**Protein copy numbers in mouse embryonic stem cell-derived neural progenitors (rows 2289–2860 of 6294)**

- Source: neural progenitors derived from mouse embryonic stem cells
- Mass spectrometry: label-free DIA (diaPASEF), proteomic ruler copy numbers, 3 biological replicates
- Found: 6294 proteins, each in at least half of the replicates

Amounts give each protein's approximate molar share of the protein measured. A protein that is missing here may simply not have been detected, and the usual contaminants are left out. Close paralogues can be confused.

- Slc2a3; 46 ppm
- Ess2; 46 ppm
- Dnajc2; 46 ppm
- Dcaf8; 46 ppm
- Akr1b10; 46 ppm
- Cmss1; 46 ppm
- Cdkn1b; 46 ppm
- Cbr4; 46 ppm
- Rangrf; 46 ppm
- Dcaf13; 45 ppm
- Yipf4; 45 ppm
- Pnkd; 45 ppm
- Ddx27; 45 ppm
- Commd2; 45 ppm
- Mrpl51; 45 ppm
- Nck1; 45 ppm
- Nova1; 45 ppm
- Prmt8/Prmt1; 45 ppm
- Me2; 45 ppm
- Dnajb6; 45 ppm
- Kat8; 45 ppm
- Oxa1l; 45 ppm
- Mecr; 45 ppm
- Paip2; 45 ppm
- Isyna1; 45 ppm
- Rtn3; 45 ppm
- Tmx3; 45 ppm
- Mri1; 45 ppm
- Golm1; 45 ppm
- Map3k7; 45 ppm
- Tmem109; 45 ppm
- Stx7; 45 ppm
- Pelp1; 45 ppm
- 4931406C07Rik; 45 ppm
- Znf326; 45 ppm
- Asah1; 45 ppm
- Vps26b; 45 ppm
- Arid3a; 45 ppm
- Crtc2; 45 ppm
- Nelfa; 45 ppm
- Naxd; 45 ppm
- Nubp1; 45 ppm
- Ttc27; 45 ppm
- Mettl1; 45 ppm
- Csnk1d/Csnk1e; 45 ppm
- Akap8; 45 ppm
- Cenps; 45 ppm
- Rpp38; 45 ppm
- Cdk7; 45 ppm
- Tfb1m; 45 ppm
- Nmt2; 45 ppm
- Irf2bp1; 44 ppm
- Blvrb; 44 ppm
- Rprd1a; 44 ppm
- Mapre2; 44 ppm
- Ube2o; 44 ppm
- Txlna; 44 ppm
- Ppp2r5e; 44 ppm
- Ciao2a; 44 ppm
- Prkrip1; 44 ppm
- Tdp2; 44 ppm
- Copg2; 44 ppm
- Emc3; 44 ppm
- Cald1; 44 ppm
- Mpi; 44 ppm
- Pccb; 44 ppm
- Dpcd; 44 ppm
- Usf1; 44 ppm
- Bpnt2; 44 ppm
- Mnat1; 44 ppm
- Ensa; 44 ppm
- Fkbp5; 44 ppm
- Naa38; 44 ppm
- Ppwd1; 44 ppm
- Thap11; 44 ppm
- Nubp2; 44 ppm
- Ppig; 44 ppm
- Ube2q1; 44 ppm
- Bcl7a; 44 ppm
- Ap2a2; 44 ppm
- Gale; 44 ppm
- Mcmbp; 44 ppm
- Babam2; 44 ppm
- Pck2; 44 ppm
- Thoc1; 44 ppm
- Prkab1; 44 ppm
- Fkbp8; 44 ppm
- Ciao2b; 44 ppm
- Haus2; 44 ppm
- Pus7; 44 ppm
- Chrac1; 43 ppm
- Dnajc3; 43 ppm
- Cdc73; 43 ppm
- Gls; 43 ppm
- Xrcc5; 43 ppm
- Arf2; 43 ppm
- Pacsin2; 43 ppm
- Bckdhb; 43 ppm
- Tbcc; 43 ppm
- Chek1; 43 ppm
- Pmf1; 43 ppm
- Lnpk; 43 ppm
- Phf23; 43 ppm
- Gm2a; 43 ppm
- Gfer; 43 ppm
- Psmd10; 43 ppm
- Trappc2; 43 ppm
- Taf7; 43 ppm
- Gstz1; 43 ppm
- Smarca4; 43 ppm
- Pex19; 43 ppm
- Dohh; 43 ppm
- Aldoc; 43 ppm
- Tsfm; 43 ppm
- Ap3m1; 43 ppm
- Pola2; 43 ppm
- Ccdc47; 43 ppm
- Nr2f6; 43 ppm
- Prkar2a; 43 ppm
- Larp4; 43 ppm
- Upf1; 43 ppm
- Dync1i2; 43 ppm
- Hdlbp; 43 ppm
- Plbd2; 43 ppm
- Thtpa; 43 ppm
- Maged1; 43 ppm
- Bin1; 43 ppm
- Timm29; 43 ppm
- Pitrm1; 43 ppm
- Rbm34; 42 ppm
- Rnaseh2b; 42 ppm
- Ada; 42 ppm
- Snip1; 42 ppm
- Poglut1; 42 ppm
- Aaas; 42 ppm
- Arfip1; 42 ppm
- Rpia; 42 ppm
- Nme3; 42 ppm
- Lonp1; 42 ppm
- Mmtag2; 42 ppm
- Lyplal1; 42 ppm
- Arfgap1; 42 ppm
- Timm21; 42 ppm
- Mrps15; 42 ppm
- Q9D7E4 – UPF0449 protein C19orf25 homolog; 42 ppm
- Gnl2; 42 ppm
- Elavl2/Elavl3/Elavl4; 42 ppm
- Aamdc; 42 ppm
- Chmp7; 42 ppm
- Xrcc6; 42 ppm
- Cep43; 42 ppm
- Lsm1; 42 ppm
- Gabpa; 42 ppm
- 1110065P20Rik; 42 ppm
- Wtap; 42 ppm
- Sfr1; 42 ppm
- Pou3f2/Pou3f3; 42 ppm
- Pold3; 42 ppm
- Dcxr; 41 ppm
- Mrpl20; 41 ppm
- Strada; 41 ppm
- Hdgfl2; 41 ppm
- Wdr6; 41 ppm
- Epb41; 41 ppm
- Ogdh; 41 ppm
- Commd7; 41 ppm
- Rragc; 41 ppm
- Arl15; 41 ppm
- Bpnt1; 41 ppm
- Ggct; 41 ppm
- Hccs; 41 ppm
- U2surp; 41 ppm
- Mea1; 41 ppm
- Znf330; 41 ppm
- Bckdha; 41 ppm
- Rap2b; 41 ppm
- Scamp1; 41 ppm
- Lrrc57; 41 ppm
- Dhrs1; 41 ppm
- Ipo11; 41 ppm
- Tada1; 41 ppm
- Rnf126; 41 ppm
- Plin2; 41 ppm
- Gtpbp1; 41 ppm
- Polr1h; 41 ppm
- Ttc4; 41 ppm
- Ubap2; 41 ppm
- Adprs; 41 ppm
- Nol10; 41 ppm
- Larp7; 41 ppm
- Ddx49; 41 ppm
- Flot1; 41 ppm
- Cul3; 41 ppm
- Zc3hc1; 41 ppm
- Eif2b1; 40 ppm
- Mrps16; 40 ppm
- Eef1akmt1; 40 ppm
- Pgm3; 40 ppm
- Ddx56; 40 ppm
- Selenos; 40 ppm
- Srpk1; 40 ppm
- Agpat1; 40 ppm
- Scrn2; 40 ppm
- Cltb; 40 ppm
- Senp3; 40 ppm
- Zfand5; 40 ppm
- Srrt; 40 ppm
- Saal1; 40 ppm
- Sypl1; 40 ppm
- Sap30; 40 ppm
- Kdm1a; 40 ppm
- Gosr2; 40 ppm
- Ppp6r3; 40 ppm
- Hnrnpul1; 40 ppm
- Coasy; 40 ppm
- Kifc1; 40 ppm
- Cherp; 40 ppm
- Chmp5; 40 ppm
- Nat10; 40 ppm
- Galnt2; 40 ppm
- Ogt; 40 ppm
- Tars3; 40 ppm
- Ddx46; 40 ppm
- Cmc2; 40 ppm
- Hspa13; 40 ppm
- Slc25a10; 40 ppm
- Mrpl19; 40 ppm
- Mrps12; 40 ppm
- Pld3; 40 ppm
- Uggt1; 40 ppm
- Rad1; 39 ppm
- Actr1b; 39 ppm
- Lpcat1; 39 ppm
- Smn1; 39 ppm
- Ppan; 39 ppm
- Dhodh; 39 ppm
- Prpf38b; 39 ppm
- Yars2; 39 ppm
- Sart1; 39 ppm
- Ncald; 39 ppm
- Fdft1; 39 ppm
- Pbrm1; 39 ppm
- Coro1b; 39 ppm
- Lsm14a; 39 ppm
- Rexo2; 39 ppm
- Setd7; 39 ppm
- Suds3; 39 ppm
- Hmgn5; 39 ppm
- Mrpl37; 39 ppm
- Alg2; 39 ppm
- Sesn2; 39 ppm
- Rcc1l; 39 ppm
- Gga1; 39 ppm
- Pop1; 39 ppm
- Utp23; 39 ppm
- Ube3a; 39 ppm
- Mrpl1; 39 ppm
- Utp3; 39 ppm
- Qtrt2; 39 ppm
- Tacc3; 39 ppm
- Cab39l; 39 ppm
- Tbl1xr1/Tbl1x; 39 ppm
- Ints11; 38 ppm
- Mrpl10; 38 ppm
- Pofut1; 38 ppm
- Nsf; 38 ppm
- Purb; 38 ppm
- Twsg1; 38 ppm
- Ube2f; 38 ppm
- Tmx4; 38 ppm
- Stn1; 38 ppm
- Bloc1s4; 38 ppm
- Aspscr1; 38 ppm
- Brcc3; 38 ppm
- Acp6; 38 ppm
- Ndrg3; 38 ppm
- Acadsb; 38 ppm
- Ing4; 38 ppm
- Cstf3; 38 ppm
- Trappc6a; 38 ppm
- Rbm10; 38 ppm
- Mettl21A; 38 ppm
- Ehd1; 38 ppm
- Mrpl44; 38 ppm
- Csnk1e; 38 ppm
- Msra; 38 ppm
- Ptk7; 38 ppm
- Pold1; 38 ppm
- Tdg; 38 ppm
- Gpt2; 38 ppm
- Gna13; 38 ppm
- Idh3g; 38 ppm
- Coq4; 38 ppm
- Aurkb; 38 ppm
- Rflnb; 38 ppm
- Arpc1b; 38 ppm
- Ide; 38 ppm
- Actr10; 38 ppm
- Vrk3; 38 ppm
- Glul; 38 ppm
- Nploc4; 38 ppm
- Ptgr1; 38 ppm
- Bop1; 38 ppm
- Rnf181; 37 ppm
- Eipr1; 37 ppm
- Acin1; 37 ppm
- Chmp6; 37 ppm
- Ldlr; 37 ppm
- Mccc2; 37 ppm
- Ankrd46; 37 ppm
- Smad3; 37 ppm
- Phox2b; 37 ppm
- Coq9; 37 ppm
- Phc2; 37 ppm
- Gfm1; 37 ppm
- Hacd3; 37 ppm
- Rbms1; 37 ppm
- Trp53rka; 37 ppm
- Mob2; 37 ppm
- Gnl3l; 37 ppm
- Nop53; 37 ppm
- Dctd; 37 ppm
- Rbm25; 37 ppm
- Tnpo3; 37 ppm
- Olig2; 37 ppm
- Ubap2l; 37 ppm
- Rps6ka3; 37 ppm
- Znf622; 37 ppm
- Pbx3; 37 ppm
- Acadl; 37 ppm
- Med30; 37 ppm
- LRWD1; 37 ppm
- Zc3h11a; 37 ppm
- Ncln; 37 ppm
- Ugdh; 37 ppm
- Mrpl48; 37 ppm
- Sec23ip; 37 ppm
- Nucb2; 37 ppm
- Add1; 37 ppm
- Sec31a; 37 ppm
- Nudcd1; 37 ppm
- Riox2; 37 ppm
- Iars2; 37 ppm
- Pip4p1; 37 ppm
- Anapc7; 36 ppm
- Bag5; 36 ppm
- Utp6; 36 ppm
- Ythdf1; 36 ppm
- Naa30; 36 ppm
- Selenot; 36 ppm
- Rab4b; 36 ppm
- Dtd2; 36 ppm
- Utp14a; 36 ppm
- Mcts1; 36 ppm
- Zcchc3; 36 ppm
- Srpk2; 36 ppm
- Pbx2; 36 ppm
- Tmem87a; 36 ppm
- Wipi2; 36 ppm
- Agfg1; 36 ppm
- Zwint; 36 ppm
- Cdc42ep4; 36 ppm
- Ccdc86; 36 ppm
- Cpsf2; 36 ppm
- Atg5; 36 ppm
- Cenph; 36 ppm
- Mtfr1l; 36 ppm
- Sdhaf2; 36 ppm
- Chchd6; 36 ppm
- Ntan1; 36 ppm
- Ncaph; 36 ppm
- Sccpdh; 36 ppm
- Xab2; 36 ppm
- Map2k2; 36 ppm
- Snap47; 36 ppm
- Hoxb4; 36 ppm
- Kat7; 36 ppm
- Ttc9c; 36 ppm
- Q3TQI7 – Splicing factor C9orf78 homolog; 36 ppm
- Papss1; 36 ppm
- Ddx51; 36 ppm
- Snx4; 36 ppm
- Elac2; 36 ppm
- Las1l; 36 ppm
- Sh3glb1; 36 ppm
- Wdr46; 36 ppm
- Suv39h1; 36 ppm
- Impdh1; 35 ppm
- Aatf; 35 ppm
- Gstm2; 35 ppm
- Srek1; 35 ppm
- Tm9sf2; 35 ppm
- Mtco1; 35 ppm
- Cyb5r1; 35 ppm
- Srrm2; 35 ppm
- Oxct1; 35 ppm
- Ntpcr; 35 ppm
- Armc6; 35 ppm
- 4930430F08Rik; 35 ppm
- Rpp40; 35 ppm
- Naga; 35 ppm
- Ppm1f; 35 ppm
- Ei24; 35 ppm
- Vamp7; 35 ppm
- Dnajc11; 35 ppm
- Anxa6; 35 ppm
- Aamp; 35 ppm
- Prpf8; 35 ppm
- Gfpt1; 35 ppm
- Tpp2; 35 ppm
- Slbp; 35 ppm
- Inip; 35 ppm
- Dis3; 35 ppm
- Fxn; 35 ppm
- Ero1a; 35 ppm
- Far1; 35 ppm
- Setd3; 35 ppm
- Hadha; 35 ppm
- Prxl2a; 35 ppm
- Spg21; 35 ppm
- Hcfc1; 35 ppm
- Pdxk; 35 ppm
- Fyttd1; 35 ppm
- Timmdc1; 35 ppm
- Mrps5; 35 ppm
- Gemin2; 35 ppm
- Mrpl38; 35 ppm
- Scarb2; 35 ppm
- Cul1; 35 ppm
- Adpgk; 35 ppm
- Flot2; 35 ppm
- Fah; 35 ppm
- Atp6v1c1; 35 ppm
- Vps37b; 35 ppm
- Fam168a; 35 ppm
- Hax1; 34 ppm
- Gla; 34 ppm
- Znf512; 34 ppm
- Syf2; 34 ppm
- Lmo4; 34 ppm
- Rcor2; 34 ppm
- Raver1; 34 ppm
- Fbxo22; 34 ppm
- Cenpu; 34 ppm
- Stau1; 34 ppm
- Arhgap17; 34 ppm
- Smc4; 34 ppm
- Lgalsl; 34 ppm
- Rrp36; 34 ppm
- Ppm1a; 34 ppm
- Hs2st1; 34 ppm
- Surf2; 34 ppm
- Gcc1; 34 ppm
- Odr4; 34 ppm
- Nop14; 34 ppm
- Osbpl9; 34 ppm
- Prc1; 34 ppm
- Tbl3; 34 ppm
- Fam89b; 34 ppm
- Stam2; 34 ppm
- Asf1b; 34 ppm
- Mafg; 34 ppm
- Ints9; 34 ppm
- Fam107b; 34 ppm
- Nudt14; 34 ppm
- Vps72; 34 ppm
- Cyth2; 34 ppm
- Eif5b; 34 ppm
- Sptan1; 34 ppm
- Use1; 34 ppm
- Zfp36l1; 34 ppm
- Knstrn; 34 ppm
- Nat9; 34 ppm
- Parva; 34 ppm
- Extl2; 34 ppm
- Mnd1; 34 ppm
- Fam114a2; 34 ppm
- Ndc80; 34 ppm
- Atg101; 34 ppm
- Ccdc137; 34 ppm
- Nmd3; 34 ppm
- Gosr1; 34 ppm
- Zng1; 34 ppm
- Atg3; 33 ppm
- Pom121; 33 ppm
- Anxa3; 33 ppm
- Pla2g15; 33 ppm
- Tbc1d15; 33 ppm
- Akirin2; 33 ppm
- Pdpn; 33 ppm
- Ctcf; 33 ppm
- Rnaset2a/Rnaset2b; 33 ppm
- Ppp4r3a; 33 ppm
- Hdhd5; 33 ppm
- Pwp2; 33 ppm
- Mis12; 33 ppm
- Tubg1; 33 ppm
- Bcl2l13; 33 ppm
- Orc4; 33 ppm
- Tpr; 33 ppm
- Gatc; 33 ppm
- Wdr37; 33 ppm
- Letm1; 33 ppm
- Pdlim7; 33 ppm
- Pigs; 33 ppm
- Ccna2; 33 ppm
- Zbed3; 33 ppm
- Coro2b; 33 ppm
- Bud23; 33 ppm
- Dctn6; 33 ppm
- Ccdc50; 33 ppm
- Fhl3; 33 ppm
- Pomp; 33 ppm
- Gpatch11; 33 ppm
- Hs1bp3; 33 ppm
- Cmas; 33 ppm
- Rnf187; 33 ppm
- Rragd/Rragc; 33 ppm
- Sh3glb2; 33 ppm
- Rtf1; 33 ppm
- Usf2; 33 ppm
- Xrn2; 33 ppm
- Abcg2; 33 ppm
- Fxr2; 33 ppm
- Smyd3; 33 ppm
- Zmpste24; 33 ppm
- Rras2; 33 ppm
- Mmab; 33 ppm
- Acad8; 33 ppm
- Enah; 33 ppm
- Rad51; 33 ppm
- Por; 33 ppm
- Alg5; 33 ppm
- Yme1l1; 33 ppm
- Tbrg4; 33 ppm
- Kin; 33 ppm
- Swap70; 32 ppm
- Mrpl55; 32 ppm
- Arrb2; 32 ppm
- Id3; 32 ppm
- Mageh1; 32 ppm
- Commd5; 32 ppm
- B9d1; 32 ppm
- Haus4; 32 ppm
- Dhps; 32 ppm
- Dctn1; 32 ppm
- Rbpms2; 32 ppm
- Tkfc; 32 ppm
- Lman2l; 32 ppm
- Nsmce4a; 32 ppm
- Ngdn; 32 ppm
- Ndufb2; 32 ppm
- Eif2d; 32 ppm
- Nelfcd; 32 ppm
- Edc3; 32 ppm
- Wdr55; 32 ppm
- Sdc1; 32 ppm
- Pycr1; 32 ppm
- Glmn; 32 ppm
- Add3; 32 ppm
- Gtf3c5; 32 ppm
- Zfand1; 32 ppm
- Wdr89; 32 ppm
- Cox15; 32 ppm
- Nr2f1; 32 ppm
- Nol9; 32 ppm
- Orc5; 32 ppm
- Polr1f; 32 ppm
- Rufy3; 32 ppm
- Znf219; 32 ppm
- R3hcc1; 32 ppm
- Qrich1; 32 ppm